Mus musculus Tyrosine-protein phosphatase non-receptor type 23 (Ptpn23) (entries 1 to 155 of 310)

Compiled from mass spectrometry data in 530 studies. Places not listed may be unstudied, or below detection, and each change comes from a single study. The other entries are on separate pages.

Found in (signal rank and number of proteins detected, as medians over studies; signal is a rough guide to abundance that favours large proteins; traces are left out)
• B16-F10 cells  rank 420 of 7400 (1 study)
• lung fibroblasts  rank 440 of 7100 (1 study)
• bone marrow inflammatory monocytes  rank 460 of 6700 (1 study)
• B16 cells  rank 440 of 5600 (1 study)
• MH22a cells  rank 480 of 6300 (1 study)
• cortical astrocytes  rank 570 of 6500 (1 study)
• ML-1 cells  rank 610 of 7000 (1 study)
• tendon  rank 380 of 2300 (1 study)
• liver sinusoidal endothelial cells  rank 680 of 6500 (1 study)
• NSC-34 cells  rank 760 of 6300 (1 study)
• podocytes  rank 730 of 5500 (2 studies, 450 to 1000)
• spermatocytes  rank 940 of 7000 (1 study)
• pancreas  rank 940 of 7000 (3 studies, 830 to 3600)
• CLU177 cells  rank 730 of 4100 (1 study)
• cortical neurons (Mus musculus with West Nile virus)  rank 810 of 4800 (1 study)
• N9 microglia  rank 920 of 6300 (1 study)
• thalamus  rank 1100 of 8800 (1 study)
• glomeruli  rank 1200 of 9700 (1 study)
• spinal cord macrophages  rank 1200 of 8400 (1 study)
• liver endothelial cells  rank 870 of 4100 (1 study)
• E0771 cells  rank 1100 of 6000 (1 study)
• iKras PDAC cells  rank 980 of 5100 (1 study)
• spinal cord neural stem cells  rank 1000 of 5400 (1 study)
• forebrain  rank 1200 of 7600 (1 study)
• pericytes  rank 990 of 5000 (1 study)
• astrocytes  rank 1200 of 6800 (2 studies, 300 to 2000)
• colon epithelial cells  rank 1200 of 6800 (3 studies, 1200 to 2000)
• LLC cells  rank 1100 of 5500 (1 study)
• mini-oocytes  rank 1200 of 6000 (1 study)
• cortex  rank 1100 of 5400 (2 studies, 1000 to 1200)
• primary neurons  rank 1500 of 9200 (1 study)
• embryo head  rank 1300 of 7400 (1 study)
• spermatogonia  rank 1200 of 5900 (2 studies, 1100 to 1300)
• skin fibroblasts  rank 1100 of 5400 (1 study)
• posterior presomitic mesoderm  rank 1400 of 7400 (1 study)
• tenocytes  rank 1200 of 6200 (1 study)
• midbrain  rank 1200 of 5100 (1 study)
• anterior presomitic mesoderm  rank 1400 of 7500 (1 study)
• cultured hippocampal neurons  rank 1100 of 4400 (1 study)
• reprogrammed hepatocytes  rank 1000 of 3800 (1 study)
• fibroblasts  rank 1300 of 6400 (2 studies, 1100 to 1600)
• somites  rank 1500 of 7500 (1 study)
• NIH-3T3 cells  rank 1300 of 5300 (6 studies, 810 to 2100)
• pancreatic islets  rank 1600 of 7200 (4 studies, 1400 to 2000)
• prefrontal cortex  rank 1400 of 5600 (4 studies, 1000 to 1700)
• forepaw  rank 1100 of 3500 (1 study)
• C2C12 cells  rank 1500 of 6100 (2 studies, 1300 to 1700)
• B cells  rank 1600 of 6800 (2 studies, 1000 to 2200)
• LM3 cells  rank 1500 of 5800 (1 study)
• spinal cord stem cell cultures  rank 1400 of 4900 (1 study)
• glomerular endothelial cells  rank 1300 of 4000 (1 study)
• testis  rank 1600 of 6600 (6 studies, 67 to 3100)
• Th2 cells  rank 1700 of 7200 (2 studies, 1700 to 1800)
• preosteoclasts  rank 1600 of 5600 (1 study)
• kidney glomerulus  rank 2000 of 8800 (1 study)
• head  rank 1600 of 5800 (1 study)
• NCU10K cells  rank 1300 of 3600 (1 study)
• cortical cultures (Mus musculus with Human alphaherpesvirus 1)  rank 1400 of 4100 (1 study)
• cerebral cortex  rank 1600 of 5600 (12 studies, middle half 1200 to 2500)
• nucleus pulposus  rank 1400 of 4300 (1 study)
• diaphragm  rank 1700 of 6100 (1 study)
• lung adenocarcinoma cells  rank 1600 of 5500 (1 study)
• embryonic fibroblasts  rank 1600 of 5000 (25 studies, middle half 1100 to 2100)
• immortalized macrophages  rank 1600 of 4900 (1 study)
• brain  rank 1600 of 5200 (40 studies, middle half 1000 to 2300)
• striatum  rank 1700 of 5700 (7 studies, 930 to 2900)
• retinal progenitor cells  rank 1600 of 4700 (1 study)
• glomerulus  rank 1800 of 6100 (3 studies, 1100 to 4300)
• bEnd.3 cells  rank 1700 of 5300 (2 studies, 1400 to 1900)
• cortical cultures  rank 1500 of 4200 (1 study)
• nucleus accumbens  rank 1700 of 5400 (1 study)
• neocortex  rank 1600 of 5100 (1 study)
• mesangial cells  rank 1400 of 3500 (1 study)
• oocytes  rank 1400 of 3700 (3 studies, 890 to 1700)
• kidney medullary cells  rank 1600 of 4200 (1 study)
• gastruloids  rank 1700 of 5000 (1 study)
• medial prefrontal cortex  rank 1200 of 2400 (1 study)
• peritoneal macrophages  rank 2000 of 6800 (1 study)
• muscle satellite cells  rank 1300 of 2700 (1 study)
• Hepa 1-6 cells  rank 2200 of 7800 (1 study)
• cytotoxic T cells  rank 2000 of 6600 (5 studies, 1600 to 2500)
• bone marrow-derived macrophages  rank 2000 of 6100 (9 studies, middle half 1400 to 2300)
• dorsal root ganglion macrophages  rank 1100 of 1900 (1 study)
• MutuDC cells  rank 2000 of 6400 (1 study)
• granulosa cells  rank 1400 of 3200 (1 study)
• lung tumor  rank 1800 of 5000 (2 studies, 1500 to 2100)
• tail tendon  rank 1200 of 2300 (1 study)
• activated B cells  rank 2300 of 7800 (2 studies, 2200 to 2300)
• hippocampus  rank 1700 of 4500 (35 studies, middle half 1400 to 2300)
• sciatic nerve  rank 2100 of 6700 (4 studies, 890 to 2700)
• calvarial osteoblasts  rank 1800 of 4800 (1 study)
• 3T3-L1 adipocytes  rank 1400 of 3000 (1 study)
• colon  rank 2000 of 6100 (6 studies, 1100 to 4500)
• cortical GFP-negative cells  rank 1600 of 3900 (2 studies, 800 to 2500)
• hippocampal neurons  rank 2300 of 7300 (2 studies, 1500 to 3000)
• back skin  rank 1600 of 3600 (1 study)
• cecal submucosal edema  rank 1200 of 2100 (1 study)
• cardiac endothelial cells  rank 1200 of 2100 (1 study)
• lung  rank 2100 of 6000 (16 studies, middle half 1600 to 2800)
• embryonic cerebral cortex  rank 2100 of 6200 (2 studies, 1600 to 2600)
• aortic arch  rank 1100 of 1700 (1 study)
• heart left ventricle  rank 1900 of 5000 (3 studies, 1700 to 2600)
• alveolar macrophages  rank 1700 of 4000 (1 study)
• cortical neurons  rank 2000 of 5500 (7 studies, 430 to 3100)
• corpus callosum  rank 1900 of 5100 (2 studies, 1200 to 2700)
• embryonic stem cells  rank 1900 of 5000 (23 studies, middle half 1600 to 2600)
• Pfa1 cells  rank 1700 of 4100 (1 study)
• cultured microglia  rank 2300 of 7000 (1 study)
• mIMCD-3 cells  rank 1900 of 5100 (2 studies, 1600 to 2300)
• round spermatids  rank 2100 of 6100 (2 studies, 1300 to 3000)
• inhibitory forebrain neurons  rank 1700 of 3800 (1 study)
• frontal cortex  rank 2000 of 5400 (2 studies, 1700 to 2400)
• late 2-cell embryo  rank 2000 of 5200 (2 studies, 2000 to 2100)
• gonadal white adipocytes  rank 2500 of 7600 (1 study)
• TtT/GF cells  rank 1300 of 2000 (1 study)
• late 1-cell embryo  rank 2100 of 5200 (2 studies, 2000 to 2100)
• Neuro-2a cells  rank 2400 of 6900 (3 studies, 1300 to 2700)
• cortical thymic epithelial cells  rank 1500 of 2900 (1 study)
• hypothalamus  rank 2200 of 6200 (6 studies, 1800 to 3200)
• activated splenocytes  rank 2000 of 5000 (1 study)
• epididymal white adipose tissue  rank 2100 of 5500 (4 studies, 1400 to 3800)
• ovary  rank 2400 of 6900 (2 studies, 1600 to 3200)
• embryo  rank 2100 of 5400 (2 studies, 1600 to 2600)
• muscle  rank 1700 of 3500 (1 study)
• MPC3 cells  rank 1500 of 2500 (1 study)
• subcutaneous adipose tissue  rank 2700 of 8700 (1 study)
• primary myoblasts  rank 2100 of 5000 (2 studies, 1800 to 2400)
• brain endothelial cells  rank 2200 of 5500 (3 studies, 1500 to 3000)
• Ba/F3 cells  rank 2200 of 5300 (2 studies, 1900 to 2500)
• visceral adipose tissue  rank 2800 of 8700 (1 study)
• olfactory bulb  rank 1800 of 3600 (3 studies, 1500 to 2500)
• pancreatic cancer cells  rank 2500 of 7100 (1 study)
• spleen B cells  rank 2300 of 5900 (2 studies)
• BV-2 cells  rank 2400 of 6100 (4 studies, 1500 to 2900)
• GT1-7 cells  rank 1800 of 3700 (1 study)
• immortalized bone marrow-derived macrophages  rank 2200 of 5400 (2 studies, 1600 to 2800)
• kidney  rank 2300 of 5800 (20 studies, middle half 1800 to 2700)
• AML12 cells  rank 2000 of 4100 (3 studies, 1000 to 2400)
• pancreatic cancer organoids  rank 2200 of 5100 (1 study)
• MII oocytes  rank 2200 of 5200 (2 studies, 2200 to 2300)
• macrophages  rank 2300 of 5500 (2 studies, 2200 to 2400)
• dentate gyrus  rank 2100 of 4700 (1 study)
• neural stem cells  rank 2000 of 4000 (3 studies, 1700 to 2800)
• cerebellum  rank 2100 of 4500 (8 studies, middle half 1800 to 2500)
• full-grown oocytes  rank 1900 of 3800 (2 studies, 1600 to 2200)
• naive CD4+ T cells  rank 2000 of 4200 (2 studies)
• blood progenitor cells  rank 2800 of 8300 (1 study)
• hepatoma cells  rank 2900 of 8600 (1 study)
• neural retina  rank 2500 of 6200 (2 studies, 2200 to 2700)
• lung neutrophils  rank 2000 of 4200 (1 study)
• dorsal root ganglion  rank 2800 of 7900 (3 studies, 1300 to 2900)
• lymph node fibroblastic reticular cells  rank 1700 of 2800 (1 study)
• reticulocytes  rank 1600 of 2500 (1 study)
• microglia  rank 2500 of 6000 (9 studies, middle half 1600 to 3200)
• intestinal organoids  rank 2200 of 4600 (1 study)